# SSU3, 3-isopropylmalate dehydratase small subunit 3, Arabidopsis thaliana

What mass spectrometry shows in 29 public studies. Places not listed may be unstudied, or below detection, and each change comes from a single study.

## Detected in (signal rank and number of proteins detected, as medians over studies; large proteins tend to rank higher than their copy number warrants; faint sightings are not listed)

- root  no. 1500 of 5700 (6 studies, 880 to 4700)
- whole plant  no. 1500 of 4900 (3 studies, 650 to 3600)
- seedling  no. 1700 of 4500 (12 studies, middle half 1300 to 2600)
- seedling (Arabidopsis thaliana with Actinacidiphila cocklensis)  no. 1300 of 2400 (1 study)
- leaf  no. 1500 of 3000 (7 studies, 840 to 1900)
- seedling (Arabidopsis thaliana with Actinacidiphila bryophytorum)  no. 1400 of 2400 (1 study)
- shoot  no. 1900 of 4400 (5 studies, 1100 to 2700)

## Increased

- pNHP2 line vs wild type, in leaves of 28-day-old Arabidopsis thaliana plants: 1.9× (n=3)
- clpc1 mutant vs wild type, in seedlings of Arabidopsis thaliana Col-0: 1.7× (n=3)
- 150 mM NaCl for 2 days vs untreated, in Col-0, in seedlings of Arabidopsis thaliana Col-0: 1.7× (n=3)
- nitrogen starvation vs control with nitrogen, in Arabidopsis thaliana Col-0 plants: 1.7× (n=4)

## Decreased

- G. diazotrophicus PAL5 volatiles (21 days) vs no volatiles, in roots of Arabidopsis thaliana seedlings: quantified only in control (n=3)
- var1-1 mutant vs wild type, under cold stress at 12 °C, in whole Arabidopsis thaliana plants: 1.7× (n=3)
- carbon starvation vs control with carbon, in atg5 knockout, in Arabidopsis thaliana plants: 1.6× (n=4)
- carbon starvation vs control with carbon, in atg7 knockout, in Arabidopsis thaliana plants: 1.8× (n=4)
- carbon starvation vs control with carbon, in atg8 nine-gene mutant, in Arabidopsis thaliana plants: 1.6× (n=4)